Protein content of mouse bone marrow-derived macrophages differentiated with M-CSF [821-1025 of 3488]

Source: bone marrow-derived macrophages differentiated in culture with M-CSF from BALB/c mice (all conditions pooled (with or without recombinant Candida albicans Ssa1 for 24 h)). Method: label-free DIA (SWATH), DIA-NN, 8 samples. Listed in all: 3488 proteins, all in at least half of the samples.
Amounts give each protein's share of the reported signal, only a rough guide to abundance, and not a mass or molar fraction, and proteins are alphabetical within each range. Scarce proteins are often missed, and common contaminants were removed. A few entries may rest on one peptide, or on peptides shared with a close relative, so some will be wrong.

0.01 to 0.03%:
  Acaa2 [Q8BWT1]
  Acadsb [Q9DBL1]
  Acod1 [P54987]
  Acsl1 [P41216]
  Ada [P03958]
  Adprh [P54923]
  Adss1 [P28650]
  Afg2a [Q3UMC0]
  Agps [Q8C0I1]
  Ahsa1 [Q8BK64]
  Apex1 [P28352]
  Arg2 [O08691]
  Arhgef1 [Q61210]
  Atp1b3 [P97370]
  Atp5mg [Q9CPQ8]
  Atp6v0d2 [Q80SY3]
  Atp6v1b1 [Q91YH6]
  Atp6v1d [P57746]
  Banf1 [O54962]
  Bphl [Q8R164]
  Brk1 [Q91VR8]
  Calu [O35887]
  Camk2d [Q6PHZ2]
  Capn1 [O35350]
  Capns1 [O88456]
  Cars1 [Q9ER72]
  Ccdc22 [Q9JIG7]
  Cdv3 [Q4VAA2]
  Cenpe [Q6RT24]
  Cmas [Q99KK2]
  Cnpy2 [Q9QXT0]
  Comt [O88587]
  Cops8 [Q8VBV7]
  Cyb5b [Q9CQX2]
  Dctn1 [O08788]
  Ddi2 [A2ADY9]
  Dek [Q7TNV0]
  Dhrs1 [Q99L04]
  Dhx9 [O70133]
  Dnajb11 [Q99KV1]
  Dpp3 [Q99KK7]
  Dynlrb1 [P62627]
  Ear1 [P97426]
  Eif2s2 [Q99L45]
  Eif2s3x [Q9Z0N1]
  Eif3d [O70194]
  Eif3f [Q9DCH4]
  Elmo1 [Q8BPU7]
  Eno3 [P21550]
  Eprs1 [Q8CGC7]
  Eps15l1 [Q60902]
  Fabp4 [P04117]
  Farsb [Q9WUA2]
  Fubp1 [Q91WJ8]
  Gcsh [Q91WK5]
  Gls [D3Z7P3]
  Gmfg [Q9ERL7]
  Gnaq [P21279]
  Gng12 [Q9DAS9]
  Gpd2 [Q64521]
  Gyg1 [Q9R062]
  Hadh [Q61425]
  Hal [P35492]
  Hdgf [P51859]
  Hmgb2 [P30681]
  Hsd17b11 [Q9EQ06]
  Iars1 [Q8BU30]
  Icam1 [P13597]
  Idh3g [P70404]
  Ifit2 [Q64112]
  Ifit3 [Q64345]
  Ilk [O55222]
  Immt [Q8CAQ8]
  Inppl1 [Q6P549]
  Isoc1 [Q91V64]
  Isyna1 [Q9JHU9]
  Itgav [P43406]
  Krt19 [P19001]
  Lamtor2 [Q9JHS3]
  Lmnb2 [P21619]
  Lrrc47 [Q505F5]
  Lsm3 [P62311]
  Lsm4 [Q9QXA5]
  Lta4h [P24527]
  Lypla2 [Q9WTL7]
  Maoa [Q64133]
  Mapk14 [P47811]
  Mapre1 [Q61166]
  Marcksl1 [P28667]
  Mbnl1 [Q9JKP5]
  Mmp12 [P34960]
  Mydgf [Q9CPT4]
  Myg1 [Q9JK81]
  Naca [P70670]
  Nagk [Q9QZ08]
  Nap1l1 [P28656]
  Nckap1l [Q8K1X4]
  Ncln [Q8VCM8]
  Ncstn [P57716]
  Ndrg1 [Q62433]
  Ndufa13 [Q9ERS2]
  Ndufs1 [Q91VD9]
  Ndufs8 [Q8K3J1]
  Nhlrc3 [Q8CCH2]
  Niban1 [Q3UW53]
  Nnt [Q61941]
  Nop56 [Q9D6Z1]
  Nop58 [Q6DFW4]
  Npc2 [Q9Z0J0]
  Nucb1 [Q02819]
  Oas3 [Q8VI93]
  Paics [Q9DCL9]
  Park7 [Q99LX0]
  Pccb [Q99MN9]
  Pck2 [Q8BH04]
  Pcyt1a [P49586]
  Pdlim5 [Q8CI51]
  Pfdn1 [Q9CWM4]
  Pgm2 [Q7TSV4]
  Pgp [Q8CHP8]
  Pin1 [Q9QUR7]
  Plaa [P27612]
  Pls3 [Q99K51]
  Pmm2 [Q9Z2M7]
  Ppih [Q9D868]
  Ppp1cb [P62141]
  Ppp1r18 [Q8BQ30]
  Ppt1 [O88531]
  Prpf8 [Q99PV0]
  Psat1 [Q99K85]
  Psmd11 [Q8BG32]
  Psmd14 [O35593]
  Psmd2 [Q8VDM4]
  Psmd4 [O35226]
  Psmd7 [P26516]
  Ptms [Q9D0J8]
  Ptpa [P58389]
  Ptpn1 [P35821]
  Qars1 [Q8BML9]
  Qki [Q9QYS9]
  Rab11fip5 [Q8R361]
  Rab2a [P53994]
  Rab33b [O35963]
  Rab5b [P61021]
  Rad23b [P54728]
  Raly [Q64012]
  Rbbp4 [Q60972]
  Rbm39 [Q8VH51]
  Renbp [P82343]
  Rgs19 [Q9CX84]
  Rhoc [Q62159]
  Rigi [Q6Q899]
  Rpe [Q8VEE0]
  Rpl23a [P62751]
  Rpl29 [P47915]
  Rps24 [P62849]
  Rps29 [P62274]
  Rps6ka3 [P18654]
  Rsu1 [Q01730]
  Rtcb [Q99LF4]
  Rtn3 [Q9ES97]
  Ruvbl2 [Q9WTM5]
  Sars1 [P26638]
  Sbds [P70122]
  Scarb2 [O35114]
  Septin9 [Q80UG5]
  Serbp1 [Q9CY58]
  Sfxn1 [Q99JR1]
  Sh3gl1 [Q62419]
  Shtn1 [Q8K2Q9]
  Siglec1 [Q62230]
  Sirt2 [Q8VDQ8]
  Snrnp70 [Q62376]
  Snrpd2 [P62317]
  Src [P05480]
  Srsf7 [Q8BL97]
  Ssr1 [Q9CY50]
  Stip1 [Q60864]
  Sts [P50427]
  Stx7 [O70439]
  Suclg1 [Q9WUM5]
  Sumo2/Sumo3 [P61957]
  Supv3l1 [Q80YD1]
  Syngr1 [O55100]
  Tap2 [P36371]
  Tlr13 [Q6R5N8]
  Tm9sf3 [Q9ET30]
  Tmem123 [Q91Z22]
  Tmod2 [Q9JKK7]
  Tmsb4x [P20065]
  Tom1 [O88746]
  Tor3a [Q9ER38]
  Trim30a [P15533]
  Trpv2 [Q9WTR1]
  Twf2 [Q9Z0P5]
  Ube2d3 [P61079]
  Uggt1 [Q6P5E4]
  Vapb [Q9QY76]
  Vars1 [Q9Z1Q9]
  Vav1 [P27870]
  Vbp1 [P61759]
  Vcl [Q64727]
  Vta1 [Q9CR26]
  Vti1b [O88384]
  Was [P70315]